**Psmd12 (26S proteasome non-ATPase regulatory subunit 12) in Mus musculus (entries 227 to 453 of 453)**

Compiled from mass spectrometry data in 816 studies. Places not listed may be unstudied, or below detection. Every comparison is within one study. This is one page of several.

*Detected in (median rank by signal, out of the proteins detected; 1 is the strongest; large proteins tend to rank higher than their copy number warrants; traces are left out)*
  marginal zone B cells; #1200 of 4900 (1 study)
  8-cell embryo; #810 of 2400 (3 studies, 730 to 890)
  splenic marginal zone B cells; #1200 of 4900 (1 study)
  morula; #820 of 2400 (4 studies, 780 to 850)
  Paneth cells (Mus musculus with Salmonella enterica); #1100 of 4600 (1 study)
  EpH4 cells; #710 of 1800 (1 study)
  splenic red pulp macrophages; #1300 of 6400 (1 study)
  extensor digitorum longus muscle; #980 of 3400 (2 studies, 940 to 1000)
  cornea; #570 of 1100 (1 study)
  kidney; #1200 of 5100 (26 studies, middle half 1000 to 1400)
  brown adipose tissue; #1100 of 4300 (11 studies, middle half 1000 to 1300)
  oocytes; #1000 of 3600 (5 studies, 480 to 1100)
  immortalized bone marrow-derived macrophages; #1200 of 4800 (4 studies, 590 to 1900)
  frontal cortex; #1300 of 5400 (2 studies, 930 to 1600)
  lung; #1200 of 5000 (21 studies, middle half 950 to 1500)
  splenic CD4+ T cells; #710 of 1700 (1 study)
  brainstem; #1200 of 5000 (2 studies, 720 to 1700)
  skeletal muscle fibers; #710 of 1700 (2 studies, 560 to 860)
  kidney abscess (Mus musculus with Staphylococcus aureus); #800 of 2100 (1 study)
  skin; #900 of 2600 (4 studies, 800 to 1300)
  brain; #1200 of 5000 (42 studies, middle half 950 to 1500)
  bone marrow-derived macrophages (Mus musculus with Mycobacterium avium); #820 of 2100 (1 study)
  cardiomyocytes; #760 of 1800 (3 studies, 600 to 790)
  mammary tumor cells; #950 of 2800 (2 studies, 350 to 1500)
  hippocampus; #1200 of 4300 (41 studies, middle half 990 to 1400)
  intestine; #1600 of 7600 (3 studies, 1200 to 2300)
  astrocytes; #1500 of 6800 (2 studies, 1200 to 1800)
  heart infarct border zone; #1000 of 2900 (1 study)
  small intestine; #1400 of 6000 (2 studies, 1400 to 1500)
  colon epithelial cells; #1300 of 4700 (5 studies, 460 to 1300)
  macrophages; #1400 of 5500 (2 studies, 1300 to 1500)
  GT1-7 cells; #1200 of 3700 (1 study)
  mesangial cells; #1100 of 3500 (1 study)
  heart; #1200 of 3700 (31 studies, middle half 900 to 1400)
  forepaw; #1100 of 3500 (1 study)
  MIN6 cells; #1500 of 5600 (2 studies, 580 to 2400)
  synovial fluid; #880 of 2000 (1 study)
  spinal cord; #1200 of 3400 (4 studies, 780 to 1600)
  cecum; #1300 of 4200 (1 study)
  bone marrow neutrophils; #1300 of 4000 (3 studies, 550 to 1300)
  kidney cortex; #840 of 1800 (1 study)
  4-cell embryo; #910 of 2000 (3 studies, 880 to 1000)
  late 2-cell embryo; #1500 of 5200 (2 studies, 1100 to 1900)
  cerebellum; #1500 of 5500 (9 studies, middle half 890 to 1600)
  bone marrow-derived dendritic cells; #1100 of 2900 (2 studies, 890 to 1300)
  hypothalamus; #1600 of 6000 (7 studies, 850 to 2800)
  ileum; #810 of 1600 (3 studies, 770 to 980)
  brain endothelial cells; #1300 of 4300 (5 studies, 880 to 1800)
  hippocampal CA pyramidal cell layer; #1300 of 3800 (1 study)
  pancreatic epithelial cells; #1500 of 5400 (1 study)
  full-grown oocytes; #1200 of 3200 (2 studies, 910 to 1400)
  ventral tegmental area; #1200 of 3200 (1 study)
  dentate gyrus granule cell layer; #1300 of 3700 (1 study)
  gastrocnemius muscle; #1200 of 3100 (6 studies, 620 to 1300)
  saliva; #1100 of 2700 (1 study)
  2-cell embryo; #910 of 1800 (2 studies, 880 to 930)
  medial prefrontal cortex; #1000 of 2400 (1 study)
  cultured hippocampal neurons; #1400 of 4400 (1 study)
  colon epithelium (Mus musculus with Citrobacter rodentium); #1700 of 6300 (1 study)
  cecal submucosal edema; #970 of 2100 (1 study)
  ear dermis; #950 of 2000 (1 study)
  subcutaneous adipose tissue; #1700 of 6200 (2 studies, 980 to 2400)
  flexor digitorum brevis muscle; #890 of 1700 (1 study)
  glomerulus; #1600 of 5100 (4 studies, 1100 to 3000)
  left ventricle; #1500 of 4800 (5 studies, 900 to 1900)
  inhibitory forebrain neurons; #1400 of 3800 (1 study)
  dentate gyrus; #1400 of 3800 (2 studies, 1200 to 1600)
  late 1-cell embryo; #1600 of 5200 (2 studies, 1100 to 2100)
  liver sinusoidal endothelial cells; #1800 of 6500 (1 study)
  1-cell embryo; #1000 of 2000 (2 studies, 970 to 1100)
  motor cortex; #1000 of 2100 (1 study)
  ileum (Mus musculus with Schistosoma mansoni); #750 of 1100 (1 study)
  kidney (Mus musculus with Mouse kidney parvovirus); #1000 of 2100 (1 study)
  colonic mucus; #900 of 1500 (1 study)
  RIL-175 cells; #1000 of 1900 (1 study)
  superior mesenteric artery; #1200 of 2400 (1 study)
  suprachiasmatic nucleus; #910 of 1500 (1 study)
  back skin dermis; #1000 of 1900 (1 study)
  colon crypt stem cells; #950 of 1600 (1 study)
  lacrimal gland; #910 of 1500 (1 study)
  subcutaneous white adipose tissue; #1900 of 6100 (3 studies, 1300 to 2100)
  forearm bone; #1900 of 6400 (1 study)
  calvaria; #1600 of 4600 (1 study)
  colon enterocytes; #960 of 1500 (1 study)
  bone marrow-derived dendritic cells (Mus musculus with Murine coronavirus); #1300 of 2600 (1 study)
  pelvis; #2000 of 6100 (1 study)
  intestinal epithelial cells; #2200 of 7300 (1 study)
  aortic root; #1300 of 2400 (1 study)
  aortic arch; #1200 of 1900 (2 studies, 810 to 1500)
  colon absorptive progenitor cells; #1100 of 1600 (1 study)
  aorta; #1700 of 4000 (4 studies, 1000 to 1900)
  femur; #2200 of 6200 (1 study)
  metaphase II oocytes; #1100 of 1600 (1 study)
  mast cells; #2200 of 6600 (1 study)
  triceps brachii muscle; #1200 of 2000 (1 study)
  primary hepatocytes; #1900 of 4900 (2 studies, 960 to 2900)
  kidney tubules; #2200 of 6100 (2 studies, 2000 to 2400)
  dorsal root ganglion macrophages; #1300 of 1900 (1 study)
  circle of Willis; #1900 of 4000 (1 study)
  cerebrospinal fluid; #1800 of 2800 (1 study)
  liver-recruited macrophages; #2300 of 4600 (1 study)
  mammary xenograft tumor (Homo sapiens with Mus musculus); #3000 of 8100 (1 study)
  lineage-negative bone marrow cells; #2400 of 4000 (1 study)
  colon (Mus musculus with Citrobacter rodentium); #2900 of 4700 (1 study)
  hippocampal graft (Homo sapiens with Mus musculus); #4400 of 7600 (1 study)

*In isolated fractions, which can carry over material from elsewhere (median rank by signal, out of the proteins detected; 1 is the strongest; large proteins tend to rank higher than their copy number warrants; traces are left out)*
  C2C12 cells, nucleus; #200 of 5800 (1 study)
  macrophages, ribosomes; #140 of 1400 (1 study)
  neocortex, 80S ribosomes; #210 of 2200 (1 study)
  embryonic fibroblasts, cytoplasm; #210 of 2000 (1 study)
  stem cells, chromatin; #320 of 4300 (1 study)
  small intestinal epithelial cells, cytosol; #350 of 4900 (1 study)
  gastrocnemius muscle, soluble fraction; #340 of 4300 (1 study)
  bone marrow, cytoplasm; #460 of 7300 (1 study)
  embryonic stem cells, ribosome pellet; #150 of 730 (1 study)
  tail tendon, soluble fraction; #280 of 2600 (1 study)
  embryonic tissues, ribosomes; #140 of 570 (1 study)
  embryonic stem cells, cytosol; #330 of 3300 (1 study)
  liver, extracellular vesicles; #220 of 1400 (1 study)
  pancreas, soluble fraction; #390 of 4000 (1 study)
  cortical neurons, membranes; #270 of 1900 (1 study)
  hippocampus, cytosol; #560 of 7800 (1 study)
  mesothelial cells, cytosol; #430 of 4200 (1 study)
  embryonic stem cells, ribosome-associated proteins; #180 of 730 (1 study)
  SCLC cells, extracellular vesicles; #320 of 2300 (1 study)
  hepatic stellate cells, cytosol; #380 of 3100 (1 study)
  cerebral cortex, cytosol; #640 of 8200 (1 study)
  C2C12 cells, cytoplasm; #600 of 6900 (1 study)
  J774 macrophages, light membranes; #410 of 3100 (1 study)
  MC3T3-E1 cells, matrix vesicles; #310 of 1600 (1 study)
  liver, cytoplasm; #630 of 6600 (1 study)
  primary myoblasts, cytoplasm; #490 of 3800 (1 study)
  iKras PDAC cells, OOPS organic phase; #420 of 2800 (1 study)
  skeletal muscle, cytosol; #320 of 1500 (1 study)
  MH-S cells, extracellular vesicles; #570 of 4300 (1 study)
  dermal microvascular endothelial cells, extracellular vesicles; #500 of 3300 (1 study)
  embryonic fibroblasts, membranes; #540 of 3700 (1 study)
  neocortex, polysomes; #400 of 2000 (1 study)
  brain endothelial cells, extracellular vesicles; #680 of 4900 (1 study)
  cortical neuron soma, soma; #750 of 5800 (1 study)
  cerebral cortex, synaptoneurosomes; #950 of 8600 (1 study)
  astrocytes, culture medium; #620 of 3400 (1 study)
  retina, membranes; #700 of 4200 (1 study)
  cortical neuron neurites, neurites; #780 of 4500 (1 study)
  skeletal muscle, soluble fraction; #670 of 3100 (1 study)
  liver, post-nuclear supernatant; #760 of 3800 (1 study)
  heart left ventricle, soluble fraction; #780 of 3800 (1 study)
  primary hepatocytes, insoluble fraction; #610 of 2200 (1 study)
  cortical cultures, culture medium; #650 of 2500 (1 study)
  pancreatic cancer cells, culture medium; #700 of 2800 (1 study)
  T-cell blasts, exosomes; #800 of 3500 (1 study)
  brain microvessels, microvascular fragments; #1300 of 9100 (1 study)
  striatum, synaptosomes; #1200 of 7800 (1 study)
  brain, synaptic vesicles; #770 of 3100 (1 study)
  small intestinal epithelial cells, membranes; #1100 of 6400 (1 study)
  liver, membranes; #850 of 3500 (1 study)
  cortical cultures, culture medium (Mus musculus with Human alphaherpesvirus 1); #740 of 2600 (1 study)
  bone marrow neutrophils, neutrophil extracellular traps; #1000 of 4600 (1 study)
  embryonic stem cells, nucleus; #1100 of 5400 (2 studies, 370 to 1800)
  hippocampus, synaptosomes; #1000 of 4800 (3 studies, 450 to 1500)
  early differentiated embryonic stem cells, chromatin; #980 of 4200 (1 study)
  epiblast stem cells, chromatin; #960 of 4000 (1 study)
  cerebral cortex, synaptosomes; #1200 of 6400 (2 studies, 1000 to 1400)
  cancer-associated fibroblasts, culture medium; #900 of 3400 (1 study)
  heart, membranes; #1100 of 4900 (1 study)
  mesothelial cells, membranes; #1200 of 6000 (1 study)
  hepatic stellate cells, membranes; #1000 of 3900 (1 study)
  frontal cortex, synaptosomes; #880 of 3000 (1 study)
  bone marrow neutrophils, neutrophil extracellular traps (Mus musculus with SFTS virus); #1100 of 4200 (1 study)
  lung, nuclear extract; #1400 of 7400 (1 study)
  brain, extracellular vesicles; #1000 of 3700 (1 study)
  gonadal white adipocytes, culture medium; #1400 of 6900 (1 study)
  inferior colliculus, synaptosome-enriched P2 fraction; #1400 of 4700 (1 study)
  liver, nuclear extract; #1900 of 6500 (1 study)
  bone marrow, membranes; #2200 of 8500 (1 study)

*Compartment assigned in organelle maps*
  proteasome; kidney, liver, tibialis anterior muscle, E14TG2a cells

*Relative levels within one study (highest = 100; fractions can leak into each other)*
  blastocyst 100, morula 38, 8-cell embryo 22, 4-cell embryo 21, down to metaphase II oocytes 14
  left atrium 100, right atrium 90, right ventricle 90, left ventricle 20
  liver 100, brain 58, kidney 47
  thymus 100, spleen 76, lung 23, kidney 12
  blastocyst 100, morula 63, 8-cell embryo 57, MII oocytes 44, down to late 1-cell embryo 38
  skeletal muscle 100, bone marrow 91, spleen 91, liver 73, down to small intestine 45
  fractions of neural stem cells: cytosol 100, whole 55, nucleus 16
  fractions of 4T1 cells: small extracellular vesicles 100, large extracellular vesicles 73, 2800 g pellet 52, blebbisomes 48, down to motile vesicles 8

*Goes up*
  aorta arch of adult male Ldlr-/- mice; high-fat diet vs normal chow diet: 1.6x (n=5)
  primary B cells from mouse lymph nodes; activated vs naive: 1.8x (n=3)
  splenic CD23+ B cells from mice, purified and stimulated in vitro; TLR9 ligand added vs none, in wild-type B cells stimulated with anti-IgM and anti-CD40: 1.5x (n=4)
  splenic CD23+ B cells from mice, purified and stimulated in vitro; TLR9 ligand added vs none, in Rock1 knockout B cells stimulated with anti-IgM and anti-CD40: 1.3x (n=4)
  B cells purified from lymph nodes of adult C57BL/6 mice; anti-IgM (40 h) vs naive: 1.6x (n=3)
  B cells purified from lymph nodes of adult C57BL/6 mice; anti-IgM + anti-CD40 (40 h) vs naive: 1.6x (n=3)
  B cells purified from lymph nodes of adult C57BL/6 mice; anti-IgM + anti-CD40 + IL-4 (40 h) vs naive: 1.5x (n=3)
  blastocysts from C57BL/6J female x PWK/PhJ male mice, cultured in vitro from 8-cell embryos vs full-grown oocytes of C57BL/6J female mice; blastocyst vs full-grown oocyte: 2x (n=2)
  heart of young mice; cardiac-specific Cox10 knockout vs wild type: 1.3x (n=5)
  liver of Ldlr-deficient mice; high-fat diet vs regular chow diet, 6 months: 1.7x (n=6)
  cytoplasmic fraction of livers from 3-month-old C57BL/6 mice; hepatocyte-specific Atg7 knockout vs control: 1.6x
  oocyte-like cells (mini-oocytes) induced in culture from mouse embryonic stem cells vs fully grown oocytes collected from ovaries of mice; 4F mini-oocytes (day 21) vs in vivo fully grown oocytes: 1.9x (n=3)
  oocyte-like cells (mini-oocytes) induced in culture from mouse embryonic stem cells vs fully grown oocytes collected from ovaries of mice; 8F mini-oocytes (day 21) vs in vivo fully grown oocytes: 1.9x (n=3)
  purified monocytic myeloid-derived suppressor cells differentiated ex vivo from bone marrow of C57BL/6 mice vs ex vivo differentiated bone marrow-derived myeloid cells of C57BL/6 mice cultured in B16F0-MCSF conditioned medium; monocytic MDSC vs TAM: 13x (n=3)
  primary hepatocytes isolated from liver of adult male C57BL/6NTac mice and 2D-cultured vs liver of adult male C57BL/6NTac mice; 24 h 2D culture of primary hepatocytes vs whole liver: 2.3x (n=8)
  serum-free culture medium (secretome) of mouse RAW264.7 macrophages; repeated LPS stimulation (LPS-tolerant) vs single LPS stimulation: 10x (n=4)

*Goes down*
  brown adipose tissue of mice; 12 weeks high-fat diet vs chow diet, in wild type: 2.1x (n=4)
  conditioned Opti-MEM medium (secretome) of doxycycline-induced Cas9 mouse embryonic fibroblasts; Dmxl1 and Dmxl2 double knockout vs control sgRNA: 2x (n=5)
  liver of mice; advanced NASH (fibrotic) vs normal: 1.6x (n=8)
  matrix vesicles isolated from extracellular matrix of MC3T3-E1 mouse osteoblast cultures; day 21 vs day 7 of osteogenic differentiation: 2.4x (n=3)
  mouse NIH-3T3 fibroblasts; valinomycin with oleic acid vs valinomycin alone: 9.1x (n=3)

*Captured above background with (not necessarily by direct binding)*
  Strep-Tactin pull-downs from primary CD4+ T cells of mice; CD2-OST pull-down vs untagged wild-type control, non-stimulated: 4.9x (n=3)
  immunoprecipitates from lysed sciatic dorsal root ganglia of adult mice; AMPK-alpha pull-down vs normal IgG pull-down, after sham injury: 2.8x (n=2)
  immunoprecipitates from lysed sciatic dorsal root ganglia of adult mice; AMPK-alpha pull-down vs normal IgG pull-down, after sciatic nerve axotomy: 8.4x (n=2)
  anti-FLAG pull-downs from Eif4a2-knockout mouse embryonic stem cells; FLAG-Eif4a2 PTC pull-down vs empty FLAG vector: 5.1x (n=3)
  anti-human alpha-1 antitrypsin immunoprecipitates from livers of male C57BL/6J mice; anti-Z-AAT immunoprecipitation in PiZ mice vs in wild-type mice: 2.3x (n=4)
  pull-downs with biotinylated peptides from sciatic nerve axoplasm of mice; R3 peptide pull-down vs A3 control peptide pull-down: 14x (n=3)
  pull-downs with biotinylated peptides from sciatic nerve axoplasm of mice; R4 peptide pull-down vs N4 control peptide pull-down: quantified only in R4 peptide (n=3)
  anti-inceptor immunoprecipitates from testis of adult wild-type mice vs anti-IgG isotype control immunoprecipitates from testis of adult wild-type mice; inceptor antibody IP vs isotype control IP: 7.8x (n=6)

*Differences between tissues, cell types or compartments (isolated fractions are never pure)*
  extracellular vesicles from mouse 4T1 breast cancer cells; MoVes vs small EVs: 11x lower (n=3)
  extracellular vesicles from mouse 4T1 breast cancer cells; MoVes vs large EVs: 10x lower (n=3)
  Mus musculus; brain capillary fraction vs whole brain lysate: 2.9x lower (n=4)
  Mus musculus synaptic membranes; cerebellum vs hippocampus, males: 1.7x higher (n=4)
  Mus musculus nuclear extract; kidney vs liver, ZT4: 1.8x lower (n=3)
  heart tissue of mice; left atrium vs left ventricle: 5x higher (n=3)
  Mus musculus; liver vs brain: 1.7x higher (n=2)
  Mus musculus; liver vs brain: 1.5x higher (n=2)
  Mus musculus; lung vs kidney: 1.6x higher (n=3)
  Mus musculus membranes; lung vs liver: 2.2x higher (n=3)
  mouse neural stem cells; nucleus vs whole cell input: 3.6x lower (n=4)
  mouse neural stem cells; nucleus vs cytosol: 6.5x lower (n=4)
  Mus musculus; outer nuclear layer vs photoreceptor segments, in control mice: 2x lower (n=6)
  Mus musculus T-cell blasts; TIS vs parental cell lysate: 2.6x lower (n=3)

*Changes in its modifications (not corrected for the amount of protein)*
  K212 ubiquitination (K-ε-GG remnant) (Q9D8W5): liver of mice; high-fat diet vs low-fat diet: quantified only in low-fat diet (n=5)